**pstB2 – Phosphate import ATP-binding protein PstB 2 in Pseudomonas putida**

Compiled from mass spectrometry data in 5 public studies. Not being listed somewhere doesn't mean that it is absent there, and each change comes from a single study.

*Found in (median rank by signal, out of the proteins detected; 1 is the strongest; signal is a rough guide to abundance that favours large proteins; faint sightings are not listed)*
* cultured cells; rank 1400 of 2400 (4 studies, 980 to 1900)

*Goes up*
* Pseudomonas putida KT2440 strain HGL0496 cultured in M9 glucose medium; isoprenol vs no isoprenol: 2.6x (n=3)

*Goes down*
* Pseudomonas putida KT2440 engineered strain 2595; 24 h vs 8 h in deepwell plates: 2.2x (n=3)
* Pseudomonas putida KT2440 engineered strain 2595; 48 h vs 8 h in deepwell plates: 6.1x (n=3)